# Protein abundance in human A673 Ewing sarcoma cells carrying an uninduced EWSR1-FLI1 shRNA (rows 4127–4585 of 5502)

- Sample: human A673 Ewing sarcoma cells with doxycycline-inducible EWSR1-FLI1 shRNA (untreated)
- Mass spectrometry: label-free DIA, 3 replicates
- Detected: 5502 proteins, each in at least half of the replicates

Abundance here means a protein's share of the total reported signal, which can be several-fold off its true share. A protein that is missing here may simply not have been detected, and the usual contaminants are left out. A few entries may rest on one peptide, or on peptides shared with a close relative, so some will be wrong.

| gene | name | amount (ppm) |
| --- | --- | --- |
| PKP2 | Plakophilin-2 | 8.3 |
| PURA | Transcriptional activator protein Pur-alpha | 8.3 |
| PLOD2 | Procollagen-lysine,2-oxoglutarate 5-dioxygenase 2 | 8.3 |
| RABL3 | Rab-like protein 3 | 8.3 |
| FUCA1 | Tissue alpha-L-fucosidase | 8.3 |
| YIPF6 | Protein YIPF6 | 8.3 |
| CREBRF | CREB3 regulatory factor | 8.2 |
| MVB12A | Multivesicular body subunit 12A | 8.2 |
| KBTBD11 | Kelch repeat and BTB domain-containing protein 11 | 8.2 |
| SH3BGRL3 | SH3 domain-binding glutamic acid-rich-like protein 3 | 8.2 |
| PLXNA2 | Plexin-A2 | 8.2 |
| SERAC1 | Protein SERAC1 | 8.2 |
| CD63 | CD63 antigen | 8.1 |
| ABHD12 | Lysophosphatidylserine lipase ABHD12 | 8.1 |
| TRPM4 | Transient receptor potential cation channel subfamily M member 4 | 8.1 |
| SULT1A1 | Sulfotransferase 1A1 | 8.1 |
| KDM4B | Lysine-specific demethylase 4B | 8.1 |
| MORF4L2 | Mortality factor 4-like protein 2 | 8.1 |
| UBL4A | Ubiquitin-like protein 4A | 8.1 |
| NAB2 | NGFI-A-binding protein 2 | 8.1 |
| RBBP8 | DNA endonuclease RBBP8 | 8.1 |
| SLC37A4 | Glucose-6-phosphate exchanger SLC37A4 | 8.1 |
| LIMCH1 | LIM and calponin homology domains-containing protein 1 | 8 |
| GAMT | Guanidinoacetate N-methyltransferase | 8 |
| PTPRA | Receptor-type tyrosine-protein phosphatase alpha | 8 |
| MTMR2 | Phosphatidylinositol-3,5-bisphosphate 3-phosphatase MTMR2 | 8 |
| PAWR | PRKC apoptosis WT1 regulator protein | 8 |
| INTS11 | Integrator complex subunit 11 | 8 |
| SPAST | Spastin | 8 |
| RIOX1 | Ribosomal oxygenase 1 | 7.9 |
| CCS | Copper chaperone for superoxide dismutase | 7.9 |
| ATE1 | Arginyl-tRNA--protein transferase 1 | 7.9 |
| POGLUT1 | Protein O-glucosyltransferase 1 | 7.9 |
| BPGM | Bisphosphoglycerate mutase | 7.9 |
| USP3 | Ubiquitin carboxyl-terminal hydrolase 3 | 7.9 |
| PRKCD | Protein kinase C delta type | 7.9 |
| MSH3 | DNA mismatch repair protein Msh3 | 7.9 |
| CSNK1D | Casein kinase I isoform delta | 7.9 |
| SLC39A7 | Zinc transporter SLC39A7 | 7.9 |
| LSM1 | U6 snRNA-associated Sm-like protein LSm1 | 7.9 |
| PARD3B | Partitioning defective 3 homolog B | 7.9 |
| MRPS24 | Small ribosomal subunit protein uS3m | 7.9 |
| TGM2 | Protein-glutamine gamma-glutamyltransferase 2 | 7.9 |
| RABEPK | Rab9 effector protein with kelch motifs | 7.9 |
| ZEB2 | Zinc finger E-box-binding homeobox 2 | 7.9 |
| PDGFRB | Platelet-derived growth factor receptor beta | 7.9 |
| CUL7 | Cullin-7 | 7.9 |
| TBC1D2 | TBC1 domain family member 2A | 7.9 |
| PAXX | Protein PAXX | 7.9 |
| TLR8 | Toll-like receptor 8 | 7.9 |
| ZNRD2 | Protein ZNRD2 | 7.8 |
| CHPF | Chondroitin sulfate synthase 2 | 7.8 |
| PPP6R2 | Serine/threonine-protein phosphatase 6 regulatory subunit 2 | 7.8 |
| MALSU1 | Mitochondrial assembly of ribosomal large subunit protein 1 | 7.8 |
| DDX55 | ATP-dependent RNA helicase DDX55 | 7.8 |
| STARD7 | StAR-related lipid transfer protein 7, mitochondrial | 7.8 |
| FAR1 | Fatty acyl-CoA reductase 1 | 7.7 |
| LDAH | Lipid droplet-associated hydrolase | 7.7 |
| ASCC1 | Activating signal cointegrator 1 complex subunit 1 | 7.7 |
| COG1 | Conserved oligomeric Golgi complex subunit 1 | 7.7 |
| DHFR | Dihydrofolate reductase | 7.7 |
| TRIM65 | E3 ubiquitin-protein ligase TRIM65 | 7.7 |
| PIP4P1 | Type 1 phosphatidylinositol 4,5-bisphosphate 4-phosphatase | 7.7 |
| IQSEC1 | IQ motif and SEC7 domain-containing protein 1 | 7.7 |
| LOXL2 | Lysyl oxidase homolog 2 | 7.7 |
| KTI12 | Protein KTI12 homolog | 7.7 |
| COL4A1 | Collagen alpha-1(IV) chain | 7.7 |
| CZIB | CXXC motif containing zinc binding protein | 7.7 |
| TMEM192 | Transmembrane protein 192 | 7.7 |
| NDUFB7 | NADH dehydrogenase [ubiquinone] 1 beta subcomplex subunit 7 | 7.6 |
| BTK | Tyrosine-protein kinase BTK | 7.6 |
| MCFD2 | Multiple coagulation factor deficiency protein 2 | 7.6 |
| CASP4 | Caspase-4 | 7.6 |
| NF2 | Merlin | 7.6 |
| TAPBP | Tapasin | 7.6 |
| ALG6 | Dolichyl pyrophosphate Man9GlcNAc2 alpha-1,3-glucosyltransferase | 7.6 |
| NOL7 | U3 small nucleolar RNA-associated protein NOL7 | 7.6 |
| GPAM | Glycerol-3-phosphate acyltransferase 1, mitochondrial | 7.6 |
| RPS6KB1 | Ribosomal protein S6 kinase beta-1 | 7.6 |
| YTHDF1 | YTH domain-containing family protein 1 | 7.6 |
| ZNHIT6 | Box C/D snoRNA protein 1 | 7.6 |
| INA | Alpha-internexin | 7.6 |
| TOPAZ1 | Protein TOPAZ1 | 7.6 |
| LIG3 | DNA ligase 3 | 7.6 |
| MID1 | E3 ubiquitin-protein ligase Midline-1 | 7.5 |
| DAB2 | Disabled homolog 2 | 7.5 |
| WARS2 | Tryptophan--tRNA ligase, mitochondrial | 7.5 |
| DPH5 | Diphthine methyl ester synthase | 7.5 |
| NAA20 | N-alpha-acetyltransferase 20 | 7.5 |
| RAB12 | Ras-related protein Rab-12 | 7.5 |
| BUD13 | BUD13 homolog | 7.5 |
| XPC | DNA repair protein complementing XP-C cells | 7.5 |
| CLP1 | Polyribonucleotide 5'-hydroxyl-kinase Clp1 | 7.5 |
| NFATC2IP | NFATC2-interacting protein | 7.5 |
| HSPA6 | Heat shock 70 kDa protein 6 | 7.5 |
| NRM | Nurim | 7.5 |
| BRAP | BRCA1-associated protein | 7.5 |
| CAMK2G | Calcium/calmodulin-dependent protein kinase type II subunit gamma | 7.5 |
| NCAPH2 | Condensin-2 complex subunit H2 | 7.5 |
| IGFBP2 | Insulin-like growth factor-binding protein 2 | 7.4 |
| YIPF4 | Protein YIPF4 | 7.4 |
| NCALD | Neurocalcin-delta | 7.4 |
| MTMR10 | Myotubularin-related protein 10 | 7.4 |
| HIRIP3 | HIRA-interacting protein 3 | 7.4 |
| COMMD2 | COMM domain-containing protein 2 | 7.4 |
| SERPINB8 | Serpin B8 | 7.4 |
| SUCO | SUN domain-containing ossification factor | 7.4 |
| RAB4B | Ras-related protein Rab-4B | 7.4 |
| DHRS7B | Dehydrogenase/reductase SDR family member 7B | 7.4 |
| PACSIN3 | Protein kinase C and casein kinase substrate in neurons protein 3 | 7.4 |
| RXRA | Retinoic acid receptor RXR-alpha | 7.4 |
| MYH2 | Myosin-2 | 7.3 |
| KLB | Beta-klotho | 7.3 |
| GDAP1 | Ganglioside-induced differentiation-associated protein 1 | 7.3 |
| KRT7 | Keratin, type II cytoskeletal 7 | 7.3 |
| CC2D1A | Coiled-coil and C2 domain-containing protein 1A | 7.3 |
| RBMS1 | RNA-binding motif, single-stranded-interacting protein 1 | 7.3 |
| PVR | Poliovirus receptor | 7.3 |
| MAIP1 | m-AAA protease-interacting protein 1, mitochondrial | 7.3 |
| CHMP6 | Charged multivesicular body protein 6 | 7.3 |
| MED24 | Mediator of RNA polymerase II transcription subunit 24 | 7.3 |
| RCN3 | Reticulocalbin-3 | 7.3 |
| RXRB | Retinoic acid receptor RXR-beta | 7.2 |
| NENF | Neudesin | 7.2 |
| ZNF318 | Zinc finger protein 318 | 7.2 |
| DSG2 | Desmoglein-2 | 7.2 |
| RALGAPA2 | Ral GTPase-activating protein subunit alpha-2 | 7.2 |
| GNB1L | Guanine nucleotide-binding protein subunit beta-like protein 1 | 7.2 |
| CILP | Cartilage intermediate layer protein 1 | 7.2 |
| MICAL1 | [F-actin]-monooxygenase MICAL1 | 7.1 |
| ABCC9 | ATP-binding cassette sub-family C member 9 | 7.1 |
| ZMYM4 | Zinc finger MYM-type protein 4 | 7.1 |
| SLC2A1 | Solute carrier family 2, facilitated glucose transporter member 1 | 7.1 |
| CDC42BPA | Serine/threonine-protein kinase MRCK alpha | 7.1 |
| SDF2 | Stromal cell-derived factor 2 | 7.1 |
| PHKB | Phosphorylase b kinase regulatory subunit beta | 7.1 |
| FANCD2 | Fanconi anemia group D2 protein | 7.1 |
| LLGL2 | LLGL scribble cell polarity complex component 2 | 7.1 |
| IREB2 | Iron-responsive element-binding protein 2 | 7 |
| SAP30 | Histone deacetylase complex subunit SAP30 | 7 |
| ERCC3 | General transcription and DNA repair factor IIH helicase/translocase subunit XPB | 7 |
| B4GALT1 | Beta-1,4-galactosyltransferase 1 | 7 |
| POGLUT2 | Protein O-glucosyltransferase 2 | 7 |
| ICMT | Protein-S-isoprenylcysteine O-methyltransferase | 7 |
| ERCC6L | DNA excision repair protein ERCC-6-like | 7 |
| C2orf49 | Ashwin | 7 |
| NOMO1 | BOS complex subunit NOMO1 | 7 |
| CCDC90B | Coiled-coil domain-containing protein 90B, mitochondrial | 7 |
| CHM | Rab proteins geranylgeranyltransferase component A 1 | 7 |
| POLR3D | DNA-directed RNA polymerase III subunit RPC4 | 7 |
| CLMP | CXADR-like membrane protein | 7 |
| REEP3 | Receptor expression-enhancing protein 3 | 7 |
| R3HDM1 | R3H domain-containing protein 1 | 7 |
| BGN | Biglycan | 6.9 |
| TOM1L1 | TOM1-like protein 1 | 6.9 |
| UBQLN4 | Ubiquilin-4 | 6.9 |
| BAK1 | Bcl-2 homologous antagonist/killer | 6.9 |
| CENPB | Major centromere autoantigen B | 6.9 |
| PUDP | Pseudouridine-5'-phosphatase | 6.9 |
| DNAJC1 | DnaJ homolog subfamily C member 1 | 6.9 |
| MAP2 | Microtubule-associated protein 2 | 6.9 |
| KAT2B | Histone acetyltransferase KAT2B | 6.9 |
| HMGN4 | High mobility group nucleosome-binding domain-containing protein 4 | 6.9 |
| FRMPD3 | FERM and PDZ domain-containing protein 3 | 6.9 |
| YIPF3 | Protein YIPF3 | 6.9 |
| PEX10 | Peroxisome biogenesis factor 10 | 6.9 |
| RBMX2 | RNA-binding motif protein, X-linked 2 | 6.8 |
| TUBG1 | Tubulin gamma-1 chain | 6.8 |
| CRIM1 | Cysteine-rich motor neuron 1 protein | 6.8 |
| SPP2 | Secreted phosphoprotein 24 | 6.8 |
| KHK | Ketohexokinase | 6.8 |
| NDUFC2 | NADH dehydrogenase [ubiquinone] 1 subunit C2 | 6.8 |
| LYN | Tyrosine-protein kinase Lyn | 6.8 |
| DFFA | DNA fragmentation factor subunit alpha | 6.8 |
| GGA1 | ADP-ribosylation factor-binding protein GGA1 | 6.8 |
| HOOK2 | Protein Hook homolog 2 | 6.8 |
| CSTB | Cystatin-B | 6.8 |
| ARHGEF25 | Rho guanine nucleotide exchange factor 25 | 6.8 |
| SULF2 | Extracellular sulfatase Sulf-2 | 6.8 |
| CPNE4 | Copine-4 | 6.8 |
| YIF1B | Protein YIF1B | 6.8 |
| GPR107 | Protein GPR107 | 6.8 |
| FIS1 | Mitochondrial fission 1 protein | 6.7 |
| RFTN1 | Raftlin | 6.7 |
| TRIM71 | E3 ubiquitin-protein ligase TRIM71 | 6.7 |
| FSAF1 | 40S small subunit processome assembly factor 1 | 6.7 |
| SLC12A4 | Solute carrier family 12 member 4 | 6.7 |
| DDT | D-dopachrome decarboxylase | 6.7 |
| GOLM2 | Protein GOLM2 | 6.7 |
| RANBP6 | Ran-binding protein 6 | 6.7 |
| PEA15 | Astrocytic phosphoprotein PEA-15 | 6.7 |
| VPS26C | Vacuolar protein sorting-associated protein 26C | 6.7 |
| RMND1 | Required for meiotic nuclear division protein 1 homolog | 6.7 |
| ENDOD1 | Endonuclease domain-containing 1 protein | 6.6 |
| WDR81 | WD repeat-containing protein 81 | 6.6 |
| DOP1B | Protein DOP1B | 6.6 |
| GDE1 | Glycerophosphodiester phosphodiesterase 1 | 6.6 |
| C6orf120 | UPF0669 protein C6orf120 | 6.6 |
| SIAE | Sialate O-acetylesterase | 6.6 |
| RBPJ | Recombining binding protein suppressor of hairless | 6.6 |
| PATJ | InaD-like protein | 6.6 |
| C3orf33 | Protein C3orf33 | 6.6 |
| FAM20A | Pseudokinase FAM20A | 6.6 |
| TEX264 | Testis-expressed protein 264 | 6.5 |
| TMED8 | Protein TMED8 | 6.5 |
| YIPF5 | Protein YIPF5 | 6.5 |
| FKBP14 | Peptidyl-prolyl cis-trans isomerase FKBP14 | 6.5 |
| ODR4 | Protein odr-4 homolog | 6.5 |
| PRKACG | cAMP-dependent protein kinase catalytic subunit gamma | 6.5 |
| ASH1L | Histone-lysine N-methyltransferase ASH1L | 6.5 |
| BRCA1 | Breast cancer type 1 susceptibility protein | 6.5 |
| MTPN | Myotrophin | 6.5 |
| APLP2 | Amyloid beta precursor like protein 2 | 6.5 |
| ABHD16A | Phosphatidylserine lipase ABHD16A | 6.5 |
| AAGAB | Alpha- and gamma-adaptin-binding protein p34 | 6.5 |
| FIBP | Acidic fibroblast growth factor intracellular-binding protein | 6.4 |
| SHCBP1 | SHC SH2 domain-binding protein 1 | 6.4 |
| RAB11FIP5 | Rab11 family-interacting protein 5 | 6.4 |
| ARHGEF10 | Rho guanine nucleotide exchange factor 10 | 6.4 |
| HAUS4 | HAUS augmin-like complex subunit 4 | 6.4 |
| COL5A2 | Collagen alpha-2(V) chain | 6.4 |
| DDHD2 | Triacylglycerol hydrolase DDHD2 | 6.4 |
| FTH1 | Ferritin heavy chain | 6.4 |
| EMC8 | ER membrane protein complex subunit 8 | 6.4 |
| TSPAN3 | Tetraspanin-3 | 6.4 |
| ZCRB1 | Zinc finger CCHC-type and RNA-binding motif-containing protein 1 | 6.4 |
| WDR6 | tRNA (34-2'-O)-methyltransferase regulator WDR6 | 6.4 |
| SLC7A1 | High affinity cationic amino acid transporter 1 | 6.4 |
| ACTG1 | Actin, cytoplasmic 2 | 6.4 |
| STAMBPL1 | AMSH-like protease | 6.3 |
| POLR1F | DNA-directed RNA polymerase I subunit RPA43 | 6.3 |
| PDE3A | cGMP-inhibited 3',5'-cyclic phosphodiesterase 3A | 6.3 |
| HECW2 | E3 ubiquitin-protein ligase HECW2 | 6.3 |
| PNPO | Pyridoxine-5'-phosphate oxidase | 6.3 |
| MKLN1 | Muskelin | 6.3 |
| PDE4DIP | Myomegalin | 6.3 |
| LRRC8A | Volume-regulated anion channel subunit LRRC8A | 6.3 |
| TMEM128 | Transmembrane protein 128 | 6.3 |
| SP1 | Transcription factor Sp1 | 6.3 |
| PITPNM1 | Membrane-associated phosphatidylinositol transfer protein 1 | 6.3 |
| SELENOT | Thioredoxin reductase-like selenoprotein T | 6.3 |
| KCNU1 | Potassium channel subfamily U member 1 | 6.3 |
| MTFP1 | Mitochondrial fission process protein 1 | 6.3 |
| GMIP | GEM-interacting protein | 6.3 |
| YEATS4 | YEATS domain-containing protein 4 | 6.2 |
| MAP2K6 | Dual specificity mitogen-activated protein kinase kinase 6 | 6.2 |
| DUSP3 | Dual specificity protein phosphatase 3 | 6.2 |
| PHLDB2 | Pleckstrin homology-like domain family B member 2 | 6.2 |
| RAB3A | Ras-related protein Rab-3A | 6.2 |
| RNF126 | E3 ubiquitin-protein ligase RNF126 | 6.2 |
| MT-ND4 | NADH-ubiquinone oxidoreductase chain 4 | 6.2 |
| RASA1 | Ras GTPase-activating protein 1 | 6.2 |
| CSPG4 | Chondroitin sulfate proteoglycan 4 | 6.2 |
| DCTN5 | Dynactin subunit 5 | 6.2 |
| DNAJC5 | DnaJ homolog subfamily C member 5 | 6.2 |
| TM7SF2 | Delta(14)-sterol reductase TM7SF2 | 6.1 |
| OPA3 | Optic atrophy 3 protein | 6.1 |
| POP4 | Ribonuclease P protein subunit p29 | 6.1 |
| TMEM167A | Protein kish-A | 6.1 |
| PSEN1 | Presenilin-1 | 6.1 |
| ANKS1A | Ankyrin repeat and SAM domain-containing protein 1A | 6.1 |
| RAB44 | Ras-related protein Rab-44 | 6.1 |
| GSTZ1 | Maleylacetoacetate isomerase | 6.1 |
| TLN2 | Talin-2 | 6.1 |
| GTF2A2 | Transcription initiation factor IIA subunit 2 | 6.1 |
| DDX51 | ATP-dependent RNA helicase DDX51 | 6.1 |
| NPC1 | NPC intracellular cholesterol transporter 1 | 6.1 |
| SFSWAP | Splicing factor, suppressor of white-apricot homolog | 6.1 |
| TRAPPC5 | Trafficking protein particle complex subunit 5 | 6.1 |
| PRSS8 | Prostasin | 6 |
| MRPL35 | Large ribosomal subunit protein bL35m | 6 |
| GYG1 | Glycogenin-1 | 6 |
| SMYD3 | Histone-lysine N-methyltransferase SMYD3 | 6 |
| KNSTRN | Small kinetochore-associated protein | 6 |
| KDELR1 | ER lumen protein-retaining receptor 1 | 6 |
| MCCC2 | Methylcrotonoyl-CoA carboxylase beta chain, mitochondrial | 6 |
| RBM45 | RNA-binding protein 45 | 6 |
| MAP3K4 | Mitogen-activated protein kinase kinase kinase 4 | 6 |
| CASP6 | Caspase-6 | 6 |
| RBL1 | Retinoblastoma-like protein 1 | 6 |
| ATP2B3 | Plasma membrane calcium-transporting ATPase 3 | 6 |
| EVC | EvC complex member EVC | 6 |
| MTX3 | Metaxin-3 | 6 |
| OTC | Ornithine transcarbamylase, mitochondrial | 6 |
| MX2 | Interferon-induced GTP-binding protein Mx2 | 6 |
| RPS27L | Ribosomal protein eS27-like | 6 |
| MORC4 | MORC family CW-type zinc finger protein 4 | 6 |
| ALX4 | Homeobox protein aristaless-like 4 | 6 |
| C5orf24 | UPF0461 protein C5orf24 | 6 |
| TMEM106B | Transmembrane protein 106B | 5.9 |
| CRIP1 | Cysteine-rich protein 1 | 5.9 |
| POP7 | Ribonuclease P protein subunit p20 | 5.9 |
| ERLEC1 | Endoplasmic reticulum lectin 1 | 5.9 |
| SLAIN1 | SLAIN motif-containing protein 1 | 5.9 |
| CDC23 | Cell division cycle protein 23 homolog | 5.9 |
| TMED1 | Transmembrane emp24 domain-containing protein 1 | 5.9 |
| PTPN9 | Tyrosine-protein phosphatase non-receptor type 9 | 5.9 |
| ZDHHC20 | Palmitoyltransferase ZDHHC20 | 5.9 |
| UBE2H | Ubiquitin-conjugating enzyme E2 H | 5.9 |
| CCDC136 | Coiled-coil domain-containing protein 136 | 5.9 |
| RIMOC1 | RAB7A-interacting MON1-CCZ1 complex subunit 1 | 5.9 |
| STAG1 | Cohesin subunit SA-1 | 5.8 |
| MRPL57 | Large ribosomal subunit protein mL63 | 5.8 |
| YIF1A | Protein YIF1A | 5.8 |
| LGMN | Legumain | 5.8 |
| SPTY2D1 | Protein SPT2 homolog | 5.8 |
| QSOX1 | Sulfhydryl oxidase 1 | 5.8 |
| MRPL53 | Large ribosomal subunit protein mL53 | 5.8 |
| NCKAP1L | Nck-associated protein 1-like | 5.8 |
| DIPK2A | Divergent protein kinase domain 2A | 5.8 |
| UBE2Q1 | Ubiquitin-conjugating enzyme E2 Q1 | 5.8 |
| BCL2 | Apoptosis regulator Bcl-2 | 5.8 |
| SNAP23 | Synaptosomal-associated protein 23 | 5.8 |
| SDE2 | Splicing regulator SDE2 | 5.8 |
| SPATS2L | SPATS2-like protein | 5.8 |
| NME7 | Nucleoside diphosphate kinase homolog 7 | 5.8 |
| BMI1 | Polycomb complex protein BMI-1 | 5.8 |
| ABR | Active breakpoint cluster region-related protein | 5.8 |
| SEPTIN8 | Septin-8 | 5.8 |
| PHF3 | PHD finger protein 3 | 5.8 |
| WDR13 | WD repeat-containing protein 13 | 5.7 |
| BABAM2 | BRISC and BRCA1-A complex member 2 | 5.7 |
| AHCYL2 | Adenosylhomocysteinase 3 | 5.7 |
| DHTKD1 | 2-oxoadipate dehydrogenase complex component E1 | 5.7 |
| PNKP | Bifunctional polynucleotide phosphatase/kinase | 5.7 |
| ERCC1 | DNA excision repair protein ERCC-1 | 5.7 |
| SEC11C | Signal peptidase complex catalytic subunit SEC11C | 5.7 |
| ADARB1 | Double-stranded RNA-specific editase 1 | 5.7 |
| VAMP7 | Vesicle-associated membrane protein 7 | 5.7 |
| TNFRSF10B | Tumor necrosis factor receptor superfamily member 10B | 5.7 |
| PTPRE | Receptor-type tyrosine-protein phosphatase epsilon | 5.7 |
| SDF4 | 45 kDa calcium-binding protein | 5.7 |
| HMGN5 | High mobility group nucleosome-binding domain-containing protein 5 | 5.7 |
| ABHD14B | Putative protein-lysine deacylase ABHD14B | 5.6 |
| PRAMEF12 | PRAME family member 12 | 5.6 |
| DNAJC19 | Mitochondrial import inner membrane translocase subunit TIM14 | 5.6 |
| MGST2 | Microsomal glutathione S-transferase 2 | 5.6 |
| CDK7 | Cyclin-dependent kinase 7 | 5.6 |
| CDC42EP1 | Cdc42 effector protein 1 | 5.6 |
| ARRB2 | Beta-arrestin-2 | 5.6 |
| NCS1 | Neuronal calcium sensor 1 | 5.6 |
| RBX1 | E3 ubiquitin-protein ligase RBX1 | 5.6 |
| LRCH3 | DISP complex protein LRCH3 | 5.6 |
| ATP5MJ | ATP synthase F(0) complex subunit j, mitochondrial | 5.6 |
| EPB41L5 | Band 4.1-like protein 5 | 5.6 |
| ETHE1 | Persulfide dioxygenase ETHE1, mitochondrial | 5.6 |
| TEKT5 | Tektin-5 | 5.6 |
| ABRAXAS2 | BRISC complex subunit Abraxas 2 | 5.6 |
| NDUFA5 | NADH dehydrogenase [ubiquinone] 1 alpha subcomplex subunit 5 | 5.5 |
| UBE2D2 | Ubiquitin-conjugating enzyme E2 D2 | 5.5 |
| INO80 | Chromatin-remodeling ATPase INO80 | 5.5 |
| FHL3 | Four and a half LIM domains protein 3 | 5.5 |
| CHD2 | Chromodomain-helicase-DNA-binding protein 2 | 5.5 |
| COX7A2L | Cytochrome c oxidase subunit 7A2-like, mitochondrial | 5.5 |
| SLC2A13 | Proton myo-inositol cotransporter | 5.5 |
| ODF2 | Outer dense fiber protein 2 | 5.5 |
| HPCAL1 | Hippocalcin-like protein 1 | 5.5 |
| WWOX | WW domain-containing oxidoreductase | 5.5 |
| STEAP2 | Metalloreductase STEAP2 | 5.5 |
| LDLR | Low-density lipoprotein receptor | 5.5 |
| WIPI2 | WD repeat domain phosphoinositide-interacting protein 2 | 5.4 |
| TIMP1 | Metalloproteinase inhibitor 1 | 5.4 |
| PCCB | Propionyl-CoA carboxylase beta chain, mitochondrial | 5.4 |
| UBE2J1 | Ubiquitin-conjugating enzyme E2 J1 | 5.4 |
| IVNS1ABP | Influenza virus NS1A-binding protein | 5.4 |
| RNF14 | E3 ubiquitin-protein ligase RNF14 | 5.4 |
| URM1 | Ubiquitin-related modifier 1 | 5.4 |
| POLR3F | DNA-directed RNA polymerase III subunit RPC6 | 5.4 |
| ANKRD28 | Serine/threonine-protein phosphatase 6 regulatory ankyrin repeat subunit A | 5.4 |
| GATD1 | Glutamine amidotransferase-like class 1 domain-containing protein 1 | 5.4 |
| TIMM13 | Mitochondrial import inner membrane translocase subunit Tim13 | 5.4 |
| WDR47 | WD repeat-containing protein 47 | 5.4 |
| NDUFAF3 | NADH dehydrogenase [ubiquinone] 1 alpha subcomplex assembly factor 3 | 5.4 |
| C1D | Nuclear nucleic acid-binding protein C1D | 5.4 |
| SAAL1 | Protein SAAL1 | 5.4 |
| SYNM | Synemin | 5.4 |
| RPUSD2 | Pseudouridylate synthase RPUSD2 | 5.4 |
| CP | Ceruloplasmin | 5.4 |
| KATNAL1 | Katanin p60 ATPase-containing subunit A-like 1 | 5.3 |
| IFIT2 | Interferon-induced protein with tetratricopeptide repeats 2 | 5.3 |
| PEX6 | Peroxisomal ATPase PEX6 | 5.3 |
| FUNDC2 | FUN14 domain-containing protein 2 | 5.3 |
| AP4B1 | AP-4 complex subunit beta-1 | 5.3 |
| NCOA6 | Nuclear receptor coactivator 6 | 5.3 |
| NSUN4 | 5-cytosine rRNA methyltransferase NSUN4 | 5.3 |
| ENY2 | Transcription and mRNA export factor ENY2 | 5.3 |
| NOTCH2 | Neurogenic locus notch homolog protein 2 | 5.3 |
| ATPAF2 | ATP synthase mitochondrial F1 complex assembly factor 2 | 5.3 |
| G6PC3 | Glucose-6-phosphatase 3 | 5.3 |
| HSPG2 | Basement membrane-specific heparan sulfate proteoglycan core protein | 5.3 |
| SYT15 | Synaptotagmin-15 | 5.3 |
| DOLPP1 | Dolichyldiphosphatase 1 | 5.3 |
| EPN2 | Epsin-2 | 5.3 |
| TYSND1 | Peroxisomal leader peptide-processing protease | 5.3 |
| VPS37B | Vacuolar protein sorting-associated protein 37B | 5.3 |
| CDCA5 | Sororin | 5.3 |
| HELZ2 | 3'-5' exoribonuclease HELZ2 | 5.2 |
| GPC1 | Glypican-1 | 5.2 |
| USP22 | Ubiquitin carboxyl-terminal hydrolase 22 | 5.2 |
| MGARP | Protein MGARP | 5.2 |
| EP300 | Histone acetyltransferase p300 | 5.2 |
| GMPR | GMP reductase 1 | 5.2 |
| BCR | Breakpoint cluster region protein | 5.2 |
| CBX4 | E3 SUMO-protein ligase CBX4 | 5.2 |
| PIK3CD | Phosphatidylinositol 4,5-bisphosphate 3-kinase catalytic subunit delta isoform | 5.2 |
| ZNF706 | Zinc finger protein 706 | 5.2 |
| MRPL55 | Large ribosomal subunit protein mL55 | 5.2 |
| CRLF3 | Cytokine receptor-like factor 3 | 5.1 |
| CHSY1 | Chondroitin sulfate synthase 1 | 5.1 |
| NDUFA2 | NADH dehydrogenase [ubiquinone] 1 alpha subcomplex subunit 2 | 5.1 |
| PSD4 | PH and SEC7 domain-containing protein 4 | 5.1 |
| ECT2 | Protein ECT2 | 5.1 |
| COQ9 | Ubiquinone biosynthesis protein COQ9, mitochondrial | 5.1 |
| MRPL54 | Large ribosomal subunit protein mL54 | 5.1 |
| PODXL | Podocalyxin | 5.1 |
| AKTIP | AKT-interacting protein | 5.1 |
| PNISR | Arginine/serine-rich protein PNISR | 5.1 |
| CLGN | Calmegin | 5.1 |
| P4HA2 | Prolyl 4-hydroxylase subunit alpha-2 | 5.1 |
| CHEK2 | Serine/threonine-protein kinase Chk2 | 5.1 |
| ECM1 | Extracellular matrix protein 1 | 5 |
| MOB3A | MOB kinase activator 3A | 5 |
| SHANK2 | SH3 and multiple ankyrin repeat domains protein 2 | 5 |
| SLC35F6 | Solute carrier family 35 member F6 | 5 |
| NOL3 | Nucleolar protein 3 | 5 |
| CARD19 | Caspase recruitment domain-containing protein 19 | 5 |
| CNTNAP1 | Contactin-associated protein 1 | 5 |
| SCLY | Selenocysteine lyase | 5 |
| HSP90AA5P | Putative heat shock protein HSP 90-alpha A5 | 5 |
| TNFAIP8 | Tumor necrosis factor alpha-induced protein 8 | 5 |
| MAPRE3 | Microtubule-associated protein RP/EB family member 3 | 5 |
| BCL2L1 | Bcl-2-like protein 1 | 4.9 |
| POLR3C | DNA-directed RNA polymerase III subunit RPC3 | 4.9 |
| SLMAP | Sarcolemmal membrane-associated protein | 4.9 |
| P4HTM | Transmembrane prolyl 4-hydroxylase | 4.9 |
| PHAX | Phosphorylated adapter RNA export protein | 4.9 |
| MTERF3 | Transcription termination factor 3, mitochondrial | 4.9 |
| AKAP1 | A-kinase anchor protein 1, mitochondrial | 4.9 |
| CNRIP1 | CB1 cannabinoid receptor-interacting protein 1 | 4.9 |
| ZFC3H1 | Zinc finger C3H1 domain-containing protein | 4.9 |
| DIAPH3 | Protein diaphanous homolog 3 | 4.9 |
| WBP2 | WW domain-binding protein 2 | 4.9 |
| CDK5RAP1 | Mitochondrial tRNA methylthiotransferase CDK5RAP1 | 4.9 |
| GRK5 | G protein-coupled receptor kinase 5 | 4.9 |
| NFXL1 | NF-X1-type zinc finger protein NFXL1 | 4.9 |
| KRAS | GTPase KRas | 4.9 |
| COA3 | Cytochrome c oxidase assembly factor 3 homolog, mitochondrial | 4.9 |
| C3orf38 | Uncharacterized protein C3orf38 | 4.8 |
| EPDR1 | Mammalian ependymin-related protein 1 | 4.8 |
| TBC1D2B | TBC1 domain family member 2B | 4.8 |
| MT-ND2 | NADH-ubiquinone oxidoreductase chain 2 | 4.8 |
| JCAD | Junctional cadherin 5-associated protein | 4.8 |
| ALKBH5 | RNA demethylase ALKBH5 | 4.8 |
| QSER1 | Glutamine and serine-rich protein 1 | 4.8 |
| SMN1 | Survival motor neuron protein | 4.8 |
| TRMT5 | tRNA (guanine(37)-N(1))-methyltransferase | 4.8 |
| MAPK6 | Mitogen-activated protein kinase 6 | 4.8 |
| CADPS2 | Calcium-dependent secretion activator 2 | 4.8 |
| SSC5D | Soluble scavenger receptor cysteine-rich domain-containing protein SSC5D | 4.8 |